## Arabidopsis thaliana B'ZETA (Serine/threonine protein phosphatase 2A 59 kDa regulatory subunit B' zeta isoform) [Q9LVE2]

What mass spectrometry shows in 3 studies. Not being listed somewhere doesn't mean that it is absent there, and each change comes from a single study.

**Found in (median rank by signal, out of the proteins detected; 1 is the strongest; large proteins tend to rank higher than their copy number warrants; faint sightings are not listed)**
whole plant [rank 3100 of 7600 (2 studies, 2900 to 3300)]

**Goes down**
carbon starvation vs control with carbon, in atg5 knockout, in Arabidopsis thaliana plants: 3.1× (n=4)
carbon starvation vs control with carbon, in atg8 nine-gene mutant, in Arabidopsis thaliana plants: 4× (n=4)

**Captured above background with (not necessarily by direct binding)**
YFP-RH3 pull-down vs untransformed control, Pst DC3000 hrcC- inoculated, in anti-GFP pull-downs from leaves of adult Arabidopsis thaliana plants inoculated with Pseudomonas syringae pv. tomato DC3000 hrcC-: quantified only in RH3 hrcC- (n=3)